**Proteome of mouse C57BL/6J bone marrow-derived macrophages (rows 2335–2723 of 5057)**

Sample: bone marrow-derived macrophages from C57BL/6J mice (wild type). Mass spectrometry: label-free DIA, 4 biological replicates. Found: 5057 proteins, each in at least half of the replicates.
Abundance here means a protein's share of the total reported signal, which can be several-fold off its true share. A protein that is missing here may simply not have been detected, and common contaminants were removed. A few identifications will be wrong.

* Ube3a  20 ppm
* Pds5b  20 ppm
* Smu1  20 ppm
* Rabif  20 ppm
* Wdr37  20 ppm
* Atg5  20 ppm
* Tecpr1  20 ppm
* Clcc1  20 ppm
* Pde12  20 ppm
* Mapkapk2  20 ppm
* Ndufv2  20 ppm
* Agap3  20 ppm
* Dip2b  20 ppm
* Pes1  20 ppm
* Fam177a1  20 ppm
* Mapkapk3  20 ppm
* Fadd  20 ppm
* Hmgn5  20 ppm
* Gpkow  20 ppm
* Bzw2  20 ppm
* Cggbp1  20 ppm
* Osbpl9  20 ppm
* Commd9  20 ppm
* Sptlc1  20 ppm
* Ssrp1  20 ppm
* Ndufa8  20 ppm
* Smap1  20 ppm
* Mia2  20 ppm
* Eci2  20 ppm
* Poglut1  20 ppm
* Tmem106b  20 ppm
* Rnmt  20 ppm
* Polr2a  20 ppm
* Spn  20 ppm
* Eif4g3  20 ppm
* Snap29  20 ppm
* Ppp6r3  20 ppm
* Cr1l  20 ppm
* Ciao1  20 ppm
* Naa10  20 ppm
* Nfs1  20 ppm
* Gtf2a1  20 ppm
* Prkra  20 ppm
* Tor3a  20 ppm
* Tmem245  20 ppm
* Tmem63a  20 ppm
* Rpa3  20 ppm
* Cox7c  20 ppm
* Pir  20 ppm
* Atl3  20 ppm
* Dnajc2  20 ppm
* Selenbp1  19 ppm
* Rock2  19 ppm
* Timm13  19 ppm
* Gadd45gip1  19 ppm
* Ipo4  19 ppm
* Thoc1  19 ppm
* Anks1a  19 ppm
* Nisch  19 ppm
* Gripap1  19 ppm
* Ldah  19 ppm
* Psmg2  19 ppm
* Ppih  19 ppm
* Mpdu1  19 ppm
* Strn4  19 ppm
* Cops2  19 ppm
* Golt1b  19 ppm
* Strn3  19 ppm
* Mrps14  19 ppm
* Commd3  19 ppm
* Dync1li2  19 ppm
* Slain2  19 ppm
* Scrib  19 ppm
* Fdxr  19 ppm
* Plekhf1  19 ppm
* Gmds  19 ppm
* H2-DMa  19 ppm
* Psmd10  19 ppm
* Slc27a4  19 ppm
* Ass1  19 ppm
* Bloc1s5  19 ppm
* Fgd3  19 ppm
* Pctp  19 ppm, seen in 3 of 4
* Bloc1s3  19 ppm
* Cryl1  19 ppm
* Ube4b  19 ppm
* Prps2/Prps1  19 ppm
* Rala  19 ppm
* Mrps27  19 ppm
* Opa1  19 ppm
* Pttg1ip  19 ppm
* Cops6  19 ppm
* Wdr82  19 ppm
* Slc35b2  19 ppm
* Tbc1d13  19 ppm
* Frmd8  19 ppm
* Naxd  19 ppm
* Trip12  19 ppm
* B4galt1  19 ppm
* Pcp4l1  19 ppm
* Armc10  19 ppm
* Drg2  19 ppm
* Lactb  19 ppm
* Tradd  19 ppm
* Ecpas  19 ppm
* Rbm12  19 ppm
* Atp5mk  19 ppm
* Mark2  19 ppm
* Gng2  19 ppm
* Rabep2  19 ppm
* Rwdd4  19 ppm
* Hibch  19 ppm
* Plod3  19 ppm
* Yme1l1  19 ppm
* Nsa2  19 ppm
* Eif1  18 ppm
* Pik3r4  18 ppm
* Zranb2  18 ppm
* Me1  18 ppm
* Ndufv3  18 ppm
* Erlin1  18 ppm
* Lsm12  18 ppm
* Galnt1  18 ppm
* Trappc12  18 ppm
* Mrps30  18 ppm
* Prpsap2  18 ppm
* Scly  18 ppm
* Tbck  18 ppm
* Snx4  18 ppm
* Pacs1  18 ppm
* Srpra  18 ppm
* Sec24a  18 ppm
* Lsm8  18 ppm
* Pfkl  18 ppm
* Gabarapl1  18 ppm
* Ppp2r2a  18 ppm
* Sltm  18 ppm
* Ensa  18 ppm
* Plekhf2  18 ppm
* Cluh  18 ppm
* Ptpre  18 ppm
* Cbr2  18 ppm
* Decr2  18 ppm
* Poldip3  18 ppm
* Ppp2r5a  18 ppm
* Nck2  18 ppm
* Ppp1ca/Ppp1cb/Ppp1cc  18 ppm
* Ncapd2  18 ppm
* Aldh6a1  18 ppm
* Ikbkb  18 ppm
* Ano6  18 ppm
* Ranbp10  18 ppm
* Pgm2l1  18 ppm
* Ptpn11  18 ppm
* Ggh  18 ppm
* Dock7  18 ppm
* Pik3c3  18 ppm
* Mki67  18 ppm
* Ikbkg  18 ppm
* Cnot1  18 ppm
* Dock1  18 ppm
* Dlg1  18 ppm
* Stx17  18 ppm
* Nup50  18 ppm
* Znf593  18 ppm
* Fmr1  18 ppm
* Paox  18 ppm
* Gfm1  18 ppm
* Hmgcs1  18 ppm
* Ube2g2  18 ppm, seen in 3 of 4
* Dis3l2  18 ppm
* Tiprl  18 ppm
* Tbcc  18 ppm
* Xab2  17 ppm
* Ccdc6  17 ppm
* Rabgef1  17 ppm
* Syvn1  17 ppm
* Dennd4b  17 ppm
* Mrpl39  17 ppm
* Taco1  17 ppm
* Idua  17 ppm
* Cnot2  17 ppm
* Hmgcr  17 ppm
* Tmem126a  17 ppm
* Trappc5  17 ppm
* Mfge8  17 ppm
* Urod  17 ppm
* Plekho1  17 ppm
* Dtx3l  17 ppm
* Csnk2a2  17 ppm
* Snf8  17 ppm
* Gtf2f2  17 ppm
* Pltp  17 ppm, seen in 3 of 4
* Gfer  17 ppm
* Cyp20a1  17 ppm
* Mad2l1  17 ppm
* Git1  17 ppm
* Hsdl2  17 ppm
* Prex1  17 ppm
* B4galnt1  17 ppm
* Selenof  17 ppm
* Lss  17 ppm
* Spi1  17 ppm
* Sephs1  17 ppm
* Ppp4r1  17 ppm
* Mtrex  17 ppm
* Saraf  17 ppm
* Map1lc3a/Map1lc3b  17 ppm
* Rnaseh2b  17 ppm
* Akt1s1  17 ppm
* H2-Ab1  17 ppm
* Snx15  17 ppm
* Ptgr3  17 ppm
* Nup54  17 ppm
* Cdkn2c  17 ppm
* Cul5  17 ppm
* Bloc1s4  17 ppm
* Tmem41b  17 ppm
* Osgep  17 ppm
* Vwa8  17 ppm
* Exoc7  17 ppm
* Ntpcr  17 ppm
* Tbk1  17 ppm
* Ccdc88b  17 ppm
* Tmem9b  17 ppm
* Atad3a  17 ppm
* Acp6  17 ppm
* Tor1aip2  17 ppm
* Gigyf2  17 ppm
* Pmpca  17 ppm
* Clec4a  17 ppm
* Cdc42ep4  17 ppm
* Uvrag  17 ppm
* Trmt112  17 ppm
* Myadm  17 ppm
* Lims1  17 ppm
* Ttyh2  17 ppm
* Adam9  17 ppm
* Nudt2  17 ppm
* Impa2  17 ppm
* Sash1  17 ppm
* Cnbp  17 ppm
* Thop1  17 ppm
* Nfkb1  17 ppm
* Q3TQI7, Splicing factor C9orf78 homolog  17 ppm
* Bcl7b  17 ppm
* Otulinl  17 ppm
* Pdk1  17 ppm
* Fxr2  17 ppm
* Nadk  16 ppm
* Mrps22  16 ppm
* Ech1  16 ppm
* Psmg1  16 ppm
* Golph3  16 ppm
* Vps45  16 ppm
* Myo9a/Myo9b  16 ppm
* Fndc3a  16 ppm, seen in 3 of 4
* Rbm15  16 ppm
* Etv6  16 ppm
* Q80WR5, UPF0688 protein C1orf174 homolog  16 ppm
* Rel  16 ppm
* Mien1  16 ppm
* Ogt  16 ppm
* Vipas39  16 ppm
* Fech  16 ppm
* Nop58  16 ppm
* Exosc6  16 ppm
* Copg2  16 ppm
* Pgm3  16 ppm
* Ppp2r5c  16 ppm
* Nufip2  16 ppm
* Cln5  16 ppm
* Mrpl2  16 ppm
* Nfatc1  16 ppm
* Gtpbp1  16 ppm
* Mrpl34  16 ppm
* Txlna  16 ppm
* Tmem165  16 ppm
* Sar1a  16 ppm
* Gipc1  16 ppm
* Casp7  16 ppm
* Def6  16 ppm
* Mrpl9  16 ppm
* Adrm1  16 ppm, seen in 3 of 4
* Agfg2  16 ppm
* Ugdh  16 ppm
* Ndufs8  16 ppm
* Mix23  16 ppm
* Rrm1  16 ppm
* Akap10  16 ppm
* Vps37c  16 ppm
* Usp25  16 ppm
* Ebp  16 ppm
* Htra2  16 ppm
* Cln3  16 ppm
* Nif3l1  16 ppm
* Pla2g4a  16 ppm
* Lamtor2  16 ppm
* Ctnnbl1  16 ppm
* Nlrp10  16 ppm, seen in 3 of 4
* Vps53  16 ppm
* Efl1  16 ppm
* Sptlc2  16 ppm
* Man1a1  16 ppm
* Umps  16 ppm
* Tgfb1  16 ppm
* Uckl1  16 ppm
* Cops7a  16 ppm
* Pik3cg  16 ppm
* Smdt1  16 ppm, seen in 3 of 4
* Ptp4a1  16 ppm, seen in 3 of 4
* Mycbp  16 ppm
* Fam76b  16 ppm
* Cadm1  16 ppm
* Stat3  16 ppm
* Elmo2  16 ppm
* Uba6  16 ppm
* Nln  16 ppm
* Tbc1d22a  16 ppm
* Smap  16 ppm
* Apaf1  16 ppm
* Septin6  16 ppm
* Irag2  16 ppm
* Rock1  16 ppm
* Il16  16 ppm
* Slc6a6  16 ppm
* Thoc3  16 ppm
* Tmem160  16 ppm
* H2bc21/H2bc26/H2bu2  16 ppm
* Rab3gap1  16 ppm
* Degs1  16 ppm
* Slc12a7  16 ppm
* Rassf4  16 ppm
* Smarcc1  16 ppm
* Lpp  16 ppm
* Runx1  16 ppm
* Nedd4l  16 ppm
* Npm3  16 ppm
* Slc30a1  16 ppm, seen in 3 of 4
* Itgal  16 ppm
* Csnk1a1  16 ppm
* Rrp1  16 ppm
* Tnfaip2  15 ppm
* Trmt2a  15 ppm
* Chrac1  15 ppm
* Cenpa  15 ppm
* Zfp36l2  15 ppm
* Brd4  15 ppm
* Pelp1  15 ppm
* Nek9  15 ppm
* Vav3  15 ppm
* Nemf  15 ppm
* Esyt2  15 ppm
* Ciapin1  15 ppm
* Ero1b  15 ppm
* Nagpa  15 ppm
* Ptrh2  15 ppm
* Mlf2  15 ppm
* Exoc2  15 ppm
* Atxn10  15 ppm
* Dhrs3  15 ppm, seen in 3 of 4
* Plxna1  15 ppm
* Hmbs  15 ppm
* Dcun1d1  15 ppm
* Dnajc11  15 ppm
* Exoc5  15 ppm
* Atl2  15 ppm
* Phrf1  15 ppm
* Ubxn6  15 ppm
* Tamm41  15 ppm
* Arhgef6  15 ppm
* Ctps2  15 ppm
* Rbm47  15 ppm
* Abhd16a  15 ppm
* Pdpk1  15 ppm
* Rnaseh2c  15 ppm
* Mrps17  15 ppm
* Grhpr  15 ppm
* Fads1  15 ppm
* Lrrc57  15 ppm
* Slc26a11  15 ppm
* Prpf4  15 ppm
* Osbpl11  15 ppm
* Gmppa  15 ppm
* Nup88  15 ppm
* Cd300ld3  15 ppm
* Unc119  15 ppm
* Ccny  15 ppm
* Galnt7  15 ppm